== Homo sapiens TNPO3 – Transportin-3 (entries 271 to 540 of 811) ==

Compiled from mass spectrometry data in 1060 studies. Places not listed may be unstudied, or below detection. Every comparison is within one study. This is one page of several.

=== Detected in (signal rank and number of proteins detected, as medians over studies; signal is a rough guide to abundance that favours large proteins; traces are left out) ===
• lung endothelial cells [#2100 of 8500 (1 study)]
• SK-N-BE(2) cells (Homo sapiens with Human alphaherpesvirus 3) [#1700 of 5600 (1 study)]
• A549-ACE2 cells (Homo sapiens with Severe acute respiratory syndrome coronavirus 2) [#1800 of 5700 (3 studies, 1200 to 3300)]
• prostate cancer cells [#2300 of 9600 (1 study)]
• RERF-LC-KJ cells [#1300 of 3300 (1 study)]
• kidney endothelial cells [#2100 of 8500 (1 study)]
• RT-112 cells [#1200 of 2600 (1 study)]
• VM-Cub-1 cells [#1100 of 2400 (1 study)]
• DLD-1 cells [#1500 of 4200 (8 studies, middle half 1300 to 1900)]
• embryoid bodies [#2000 of 7200 (1 study)]
• PC-3 and PC-3M cells [#1200 of 2600 (1 study)]
• Calu-3 cells (Homo sapiens with Severe acute respiratory syndrome coronavirus 2) [#2000 of 7400 (4 studies, 1900 to 2200)]
• MCF-7 cells [#1600 of 4800 (26 studies, middle half 1400 to 2400)]
• Caki-1 cells [#1100 of 2200 (3 studies, 580 to 1100)]
• fibroblasts (Homo sapiens with Murine respirovirus) [#2000 of 7300 (1 study)]
• N/TERT keratinocytes [#1600 of 4700 (1 study)]
• HLE-B3 cells [#1600 of 4600 (1 study)]
• urothelial cells [#2100 of 7500 (1 study)]
• cerebral organoids [#1900 of 6100 (6 studies, 1100 to 2400)]
• CD8+ T cells [#1300 of 2900 (1 study)]
• NCH82 cells [#1200 of 2600 (1 study)]
• SW1990 cells [#2000 of 7000 (1 study)]
• colorectal cancer organoids [#1900 of 6200 (3 studies, 1700 to 2300)]
• urothelial cells (Homo sapiens with BK polyomavirus) [#2100 of 7500 (1 study)]
• AsPC-1 cells [#1500 of 4000 (3 studies, 1500 to 1700)]
• HaCaT cells [#2200 of 8400 (3 studies, 1400 to 2700)]
• peripheral blood leukemia cells [#1800 of 5600 (3 studies, 1700 to 2000)]
• trophoblast stem cells [#1700 of 5200 (2 studies, 1100 to 2400)]
• platelets [#1400 of 3500 (5 studies, 1400 to 2300)]
• head and neck squamous cell carcinoma tumor [#2300 of 9200 (1 study)]
• 92-1 cells [#1300 of 2900 (1 study)]
• SW48 cells [#1400 of 3400 (1 study)]
• MDA-MB-231 cells [#1700 of 4800 (30 studies, middle half 1400 to 2200)]
• Huh1 cells [#1900 of 5900 (2 studies, 540 to 3200)]
• THP-1 cells (Homo sapiens with Semliki Forest virus) [#1700 of 4900 (1 study)]
• triple-negative breast cancer cells [#1200 of 2300 (1 study)]
• internal thoracic artery endothelial cells [#1300 of 3000 (1 study)]
• KM12L4a cells [#1800 of 5600 (1 study)]
• RD cells [#2200 of 7700 (2 studies, 1500 to 2800)]
• HUVEC-CS cells [#1900 of 5900 (1 study)]
• H1975 cells [#1300 of 3000 (1 study)]
• 22Rv1 cells [#1800 of 5200 (7 studies, 370 to 3400)]
• cardiac endothelial cells [#2300 of 8400 (1 study)]
• lung [#1900 of 5800 (5 studies, 1500 to 3200)]
• RCC4 cells [#2000 of 6300 (1 study)]
• skeletal muscle myotubes [#1500 of 3400 (2 studies, 1400 to 1500)]
• bone marrow mesenchymal stem cells [#1800 of 5500 (2 studies, 1400 to 2300)]
• Tig120 fibroblasts [#1500 of 3500 (1 study)]
• A375R cells [#1900 of 5600 (1 study)]
• cultured adipocytes [#1900 of 6000 (1 study)]
• COR-L24 cells [#2300 of 8500 (1 study)]
• KYSE-270 cells [#2300 of 8300 (1 study)]
• iPSC-derived neural stem cells (Homo sapiens with Dengue virus) [#970 of 1500 (1 study)]
• hippocampal graft (Homo sapiens with Mus musculus) [#2200 of 7600 (1 study)]
• fibroblasts (Homo sapiens with human cytomegalovirus) [#2000 of 6600 (1 study)]
• BE(2)-C cells [#1900 of 5400 (2 studies, 1500 to 2200)]
• KM12 cells [#2100 of 6700 (1 study)]
• activated CD4+ T cells [#1500 of 3400 (1 study)]
• MO3.13 cells [#1400 of 3200 (1 study)]
• Huh-7 Lunet cells [#1300 of 2700 (1 study)]
• exocrine pancreas [#2100 of 6700 (1 study)]
• CD4+ T cells [#2200 of 7700 (2 studies, 1600 to 2900)]
• cortical plate [#1300 of 2600 (1 study)]
• HUVEC [#2100 of 6500 (5 studies, 1100 to 2600)]
• SW1710 cells [#1300 of 2500 (1 study)]
• HMC3 cells [#2300 of 8100 (2 studies, 1000 to 3600)]
• iPSC-derived neural stem cells [#1000 of 1500 (1 study)]
• U2OS cells [#1900 of 5400 (17 studies, middle half 1400 to 2100)]
• OE19 cells [#1500 of 3200 (1 study)]
• HCT-15 cells [#1900 of 5400 (1 study)]
• C1R cells [#1200 of 2200 (1 study)]
• vertebra bone marrow [#1900 of 5400 (1 study)]
• liver endothelial cells [#2400 of 8400 (1 study)]
• medulloblastoma [#2300 of 7700 (2 studies, 1900 to 2700)]
• Caco-2 cells [#1900 of 5200 (5 studies, 1500 to 2300)]
• bone marrow plasma cells [#1800 of 4900 (2 studies, 1800 to 1900)]
• Calu-3 cells [#2200 of 7400 (2 studies, 2100 to 2400)]
• OVSAHO cells [#1800 of 5000 (1 study)]
• HepAD38 cells [#1700 of 4400 (1 study)]
• Panc 10.05 cells [#1900 of 5500 (1 study)]
• HT-1080 cells [#1900 of 5000 (5 studies, 1500 to 2400)]
• WPMY-1 cells [#1400 of 3100 (1 study)]
• mammary xenograft tumor (Homo sapiens with Mus musculus) [#2400 of 8100 (1 study)]
• NCI-H292 cells [#1200 of 2000 (1 study)]
• iPSC-derived cardiomyocytes [#2100 of 6200 (5 studies, 1700 to 3700)]
• SUIT-2 cells [#1300 of 2300 (2 studies)]
• SW1463 cells [#2500 of 8600 (1 study)]
• jejunal enteroids [#2200 of 6700 (1 study)]
• blood outgrowth endothelial cells [#2400 of 8300 (1 study)]
• bronchial epithelial cells [#2000 of 5500 (1 study)]
• pleura [#2000 of 5500 (1 study)]
• OVCAR-3 cells [#2500 of 8700 (2 studies, 1900 to 3000)]
• OVCAR-8 cells [#2100 of 6300 (2 studies, 1900 to 2300)]
• SUM159PT cells [#2000 of 5600 (5 studies, 1700 to 3000)]
• meibomian gland carcinoma cells [#1600 of 3800 (1 study)]
• NCI-H23 cells [#2000 of 5400 (2 studies, 1300 to 2700)]
• iPSC-derived neural stem cells (Homo sapiens with Zika virus) [#1000 of 1500 (1 study)]
• pancreatic islets [#2200 of 6900 (1 study)]
• induced regulatory T cells [#1600 of 3500 (1 study)]
• cultured breast cell line [#2200 of 6900 (1 study)]
• AML blasts [#2000 of 5800 (2 studies, 1700 to 2400)]
• ACH-3P cells [#1400 of 2600 (1 study)]
• LX-2 cells [#2300 of 7300 (2 studies, 1300 to 3400)]
• retinal pigment epithelium [#2300 of 7100 (1 study)]
• sperm [#1900 of 5000 (4 studies, 1400 to 2600)]
• pancreatic duct-like organoids [#2000 of 5200 (2 studies, 1600 to 2400)]
• A2780 cells [#2300 of 7300 (3 studies, 1500 to 2400)]
• CD4+CCR6+ T cells [#1900 of 5000 (1 study)]
• bone marrow mesenchymal stromal cells [#2100 of 5800 (1 study)]
• 143B cells [#1900 of 4500 (1 study)]
• monocyte-derived macrophages [#2000 of 5000 (6 studies, 1300 to 4000)]
• CD4+ CAR-T cells [#2000 of 5100 (1 study)]
• synovial fibroblasts [#2100 of 6000 (1 study)]
• CD8+ T cell clones [#1500 of 2800 (1 study)]
• OCI-AML2 cells [#2000 of 5200 (2 studies, 990 to 3000)]
• tumor pericytes [#2100 of 5600 (1 study)]
• THP-1 macrophages [#1900 of 4800 (8 studies, middle half 1700 to 2700)]
• DKFZ-BT40 cells [#2100 of 5600 (1 study)]
• transplanted colon organoids [#1900 of 4700 (1 study)]
• T cells [#1700 of 3900 (6 studies, 1500 to 2500)]
• IGROV1 cells [#2000 of 5200 (1 study)]
• PL45 cells [#1400 of 2500 (1 study)]
• RPMI-8226 cells [#2200 of 6200 (2 studies, 2100 to 2400)]
• diffuse intrinsic pontine glioma cells [#1700 of 3800 (1 study)]
• mammary epithelial and breast cancer cell lines [#1800 of 4300 (1 study)]
• prostate cancer organoids [#2400 of 7100 (1 study)]
• differentiated neurons [#1600 of 3200 (1 study)]
• HFFF2 cells (Homo sapiens with Human betaherpesvirus 5) [#2300 of 6800 (1 study)]
• bone marrow reticulocytes [#1200 of 1700 (1 study)]
• colon goblet cells [#2300 of 6800 (1 study)]
• peripheral blood AML blasts [#2100 of 5500 (1 study)]
• pancreatic tumor [#2600 of 8200 (2 studies, 1900 to 3300)]
• adrenal medulla [#1400 of 2400 (1 study)]
• monocyte-derived mature dendritic cells (Homo sapiens with Human alphaherpesvirus 1) [#1800 of 3900 (1 study)]
• SK-N-BE(2)-C cells [#2000 of 4700 (1 study)]
• foreskin fibroblasts [#2000 of 5100 (2 studies, 1300 to 2800)]
• SK-MEL-239 cells [#2000 of 4700 (1 study)]
• cholangiocytes [#2500 of 7500 (1 study)]
• MCF10A cells [#2200 of 6000 (8 studies, middle half 1800 to 2500)]
• aortic endothelial cells [#2300 of 6100 (2 studies, 2200 to 2400)]
• UPMD2 cells [#1600 of 3200 (1 study)]
• ovarian clear cell carcinoma cells [#2300 of 6100 (1 study)]
• intrahepatic cholangiocarcinoma cell lines [#1500 of 2700 (1 study)]
• CaOV3 cells [#2100 of 5000 (1 study)]
• podocytes [#1400 of 2400 (1 study)]
• Capan-2 cells [#1400 of 2400 (3 studies, 1300 to 1600)]
• ventricular zone [#1500 of 2600 (1 study)]
• pancreatic stellate cells [#1900 of 4200 (1 study)]
• iPSC-derived microglia [#2400 of 6700 (2 studies)]
• H460 cells [#2000 of 4800 (2 studies, 2000 to 2100)]
• KURAMOCHI cells [#2100 of 5100 (1 study)]
• DKFZ-BT66 cells [#2200 of 5700 (1 study)]
• patient-derived glioblastoma cells [#1900 of 4100 (1 study)]
• bronchial epithelial cells (Homo sapiens with Severe acute respiratory syndrome-related coronavirus) [#2200 of 5400 (1 study)]
• pancreatic stroma [#2100 of 5300 (1 study)]
• ovarian tumor [#2500 of 7300 (3 studies, 2000 to 2600)]
• chronic lymphocytic leukemia cells [#1800 of 3800 (3 studies, 1700 to 2800)]
• iPSC-derived macrophages [#2200 of 5300 (3 studies, 1900 to 2900)]
• bronchial epithelial cells (Homo sapiens with Severe acute respiratory syndrome coronavirus 2) [#2200 of 5400 (1 study)]
• white matter [#2000 of 4700 (2 studies, 1500 to 2500)]
• ECRF24 cells [#1700 of 3300 (1 study)]
• iPSC-derived retinal pigment epithelium [#2600 of 7600 (1 study)]
• medulloblastoma tumor [#2700 of 8300 (1 study)]
• ES-2 cells [#2100 of 4800 (1 study)]
• hepatic progenitor cells [#1700 of 3400 (1 study)]
• pericytes [#2400 of 6500 (1 study)]
• hepatic stellate cells [#2400 of 6400 (1 study)]
• AML cells [#2300 of 5800 (4 studies, 800 to 3100)]
• neuroblastoma cells [#1800 of 3800 (1 study)]
• ARPE-19 cells [#2400 of 6600 (2 studies, 2100 to 2800)]
• mesenchymal stem cells [#2500 of 6900 (2 studies, 2000 to 2900)]
• HepG2 cells [#2400 of 6400 (18 studies, middle half 1900 to 2900)]
• kidney cortex [#2400 of 6200 (1 study)]
• CHLA-266 cells [#1600 of 2700 (1 study)]
• H1792 cells [#1600 of 2900 (1 study)]
• LN-18 cells [#1400 of 2300 (1 study)]
• CHME3 cells [#1900 of 3800 (1 study)]
• Merkel cell carcinoma xenograft tumor (Homo sapiens with Mus musculus) [#3100 of 11000 (1 study)]
• gingival crevicular fluid (Homo sapiens with microbial community) [#1500 of 2500 (1 study)]
• colon cancer cells [#2400 of 6100 (1 study)]
• peripheral blood mononuclear cells [#2400 of 6100 (4 studies, 1400 to 3000)]
• CD34+ bone marrow cells [#1900 of 4100 (1 study)]
• SU.86.86 cells [#2700 of 7900 (1 study)]
• mobilized peripheral blood CD34+ cells [#2800 of 8300 (1 study)]
• mature monocyte-derived dendritic cells (Homo sapiens with human herpesvirus 1) [#1900 of 3800 (1 study)]
• dermal fibroblasts [#2300 of 5800 (6 studies, 1900 to 3400)]
• leukemic stem/progenitor cells [#2700 of 7800 (1 study)]
• olfactory bulb [#1600 of 2700 (1 study)]
• OE33 cells [#2100 of 4600 (2 studies, 1700 to 2400)]
• carotid atherosclerotic plaque [#2100 of 4400 (1 study)]
• skin mast cells [#1700 of 2900 (1 study)]
• urothelial tumoroids [#1900 of 3800 (1 study)]
• NLF cells [#1900 of 3600 (1 study)]
• iPSC-derived endothelial cells [#2600 of 6700 (1 study)]
• CFPAC-1 cells [#1500 of 2300 (1 study)]
• C-28/I2 cells [#1900 of 3800 (1 study)]
• HFF-1 cells [#2100 of 4700 (4 studies, 1600 to 2500)]
• dental pulp stem cells [#2100 of 4400 (1 study)]
• adipose tissue mast cells [#1700 of 3000 (1 study)]
• HPDE cells [#1600 of 2500 (1 study)]
• kidney [#2500 of 6400 (1 study)]
• brain microvascular endothelial cells [#2200 of 4900 (5 studies, 2000 to 3100)]
• Ishikawa cells [#2300 of 5400 (2 studies)]
• QBI-293 cells [#2600 of 7000 (1 study)]
• SK-OV-3 cells [#2200 of 4900 (2 studies, 1500 to 2900)]
• SK-MEL-2 cells [#2600 of 6600 (1 study)]
• cortical neurons [#1500 of 2200 (1 study)]
• monocyte-derived mature dendritic cells [#2000 of 3900 (1 study)]
• Huh7 xenograft tumor (Homo sapiens with Mus musculus) [#2100 of 4400 (1 study)]
• NCI-H2030 cells [#2400 of 5600 (2 studies, 1600 to 3100)]
• Hs 766T cells [#1600 of 2400 (2 studies, 1400 to 1700)]
• CD8+ CAR-T cells [#2600 of 6400 (1 study)]
• coronary artery endothelial cells [#2000 of 3900 (2 studies, 1600 to 2400)]
• monocyte-derived mature dendritic cells (Homo sapiens with Human alphaherpesvirus 2) [#2000 of 3900 (1 study)]
• skin tumor [#2600 of 6500 (1 study)]
• SK-BR-3 cells [#2400 of 5600 (1 study)]
• dermal lymphatic endothelial cells [#2200 of 4600 (1 study)]
• double-positive cells [#2400 of 5800 (1 study)]
• monocytes (Homo sapiens with Zika virus) [#1700 of 2800 (1 study)]
• liver metastasis [#2700 of 7000 (1 study)]
• KM12SM cells [#2700 of 6700 (1 study)]
• intestinal organoid monolayers (Homo sapiens with microbial community) [#2600 of 6300 (1 study)]
• thymus [#1800 of 3100 (1 study)]
• LGG275 astrocytoma cells [#2400 of 5300 (1 study)]
• BT-549 cells [#2500 of 5900 (4 studies, 1500 to 2900)]
• hippocampus [#2400 of 5300 (1 study)]
• exocrine pancreas parenchyma [#2500 of 5900 (1 study)]
• bronchoalveolar lavage fluid [#2200 of 4600 (1 study)]
• cytotrophoblast progenitor cells [#1800 of 2900 (1 study)]
• microglia [#2800 of 7200 (1 study)]
• UMRC-2 cells [#1600 of 2400 (1 study)]
• VCaP cells [#2600 of 6300 (2 studies, 2000 to 3300)]
• QH cells [#2000 of 3500 (1 study)]
• neurons [#2500 of 5800 (1 study)]
• AMO-1 cells [#2400 of 5300 (1 study)]
• occipital cortex [#2100 of 3800 (1 study)]
• colon mucosa [#2200 of 4200 (3 studies, 2000 to 2300)]
• HFF-1 cells (Homo sapiens with Human betaherpesvirus 5) [#2400 of 5100 (1 study)]
• cancer-associated fibroblasts [#2700 of 6700 (2 studies, 1900 to 3500)]
• pancreas [#2600 of 6200 (3 studies, 2200 to 3600)]
• BT-20 cells [#2600 of 6000 (2 studies, 2400 to 2800)]
• H226 cells [#1900 of 3100 (1 study)]
• CD34+ hematopoietic stem/progenitor cells [#2800 of 7000 (1 study)]
• fibroblasts [#2900 of 7300 (3 studies, 2100 to 3900)]
• esophagus [#2600 of 5800 (3 studies, 680 to 3300)]
• keratinocytes [#2200 of 4200 (5 studies, 1700 to 2600)]
• T47D cells [#2500 of 5600 (5 studies, 1300 to 3600)]
• kidney tubulointerstitium [#2800 of 6800 (1 study)]
• pericytes (Homo sapiens with Human immunodeficiency virus 1 with Severe acute respiratory syndrome coronavirus 2) [#2700 of 6500 (1 study)]
• BT40 cells [#2300 of 4600 (1 study)]
• SEM cells [#3100 of 8100 (1 study)]
• olfactory neuroepithelial cells [#1800 of 2900 (1 study)]
• HaCaT cells (Homo sapiens with Human alphaherpesvirus 1) [#2800 of 6600 (1 study)]
• regulatory T cells [#1900 of 3100 (1 study)]
• mature monocyte-derived dendritic cells [#2100 of 3800 (1 study)]
• astrocytes (Homo sapiens with Severe acute respiratory syndrome coronavirus 2) [#2600 of 5600 (1 study)]
• astrocytes [#2400 of 4800 (2 studies, 2200 to 2600)]
• pericytes (Homo sapiens with Severe acute respiratory syndrome coronavirus 2) [#2800 of 6500 (1 study)]
• skin fibroblasts [#2300 of 4300 (4 studies, 1600 to 3400)]
• pelvis [#2600 of 5400 (1 study)]
• 2-cell embryo [#2700 of 6100 (1 study)]
• Hs 578T cells [#2600 of 5600 (2 studies, 1800 to 3400)]
• urothelial tumor cells [#2100 of 3700 (1 study)]
• myotubes [#2400 of 4800 (1 study)]
• glioblastoma primary cells [#2000 of 3200 (1 study)]
• ovarian carcinoma [#2300 of 4400 (1 study)]
• THP-1 macrophages (Homo sapiens with Vaccinia virus) [#3000 of 7200 (1 study)]
• temporal cortex [#2400 of 4800 (2 studies, 2100 to 2700)]
• pheochromocytoma cells [#2100 of 3600 (1 study)]
• THP-1 cells (Homo sapiens with Mycobacterium marinum) [#1900 of 3100 (1 study)]